Transporter (SLC6A6), Sus scrofa

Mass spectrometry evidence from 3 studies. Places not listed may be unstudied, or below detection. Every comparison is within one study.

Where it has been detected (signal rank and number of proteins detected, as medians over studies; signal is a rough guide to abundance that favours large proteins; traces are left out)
* duodenum [rank 1500 of 3500 (1 study)]
* ileum [rank 2300 of 3300 (1 study)]
* caudate nucleus [rank 3100 of 5100 (1 study)]
* pancreatic ductal organoids [rank 4700 of 8300 (1 study)]